PAGE4 P antigen family member 4, Homo sapiens

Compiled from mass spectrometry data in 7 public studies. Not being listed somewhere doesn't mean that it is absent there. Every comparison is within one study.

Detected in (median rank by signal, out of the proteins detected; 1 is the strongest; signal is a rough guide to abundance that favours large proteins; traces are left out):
- chorionic villus [rank 200 of 680 (1 study)]
- placental villi (Homo sapiens with Zika virus) [rank 500 of 3200 (1 study)]
- placental villi [rank 600 of 3200 (1 study)]
- placenta [rank 510 of 2100 (2 studies, 170 to 840)]
- prostate [rank 960 of 2500 (2 studies, 700 to 1200)]

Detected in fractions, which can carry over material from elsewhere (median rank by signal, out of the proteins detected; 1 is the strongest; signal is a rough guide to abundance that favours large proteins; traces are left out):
- placenta, culture medium [rank 81 of 360 (1 study)]

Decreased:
- BAP1 overexpression vs control, in trophoblast organoids derived from human trophoblast stem cells: 1.6× (n=3)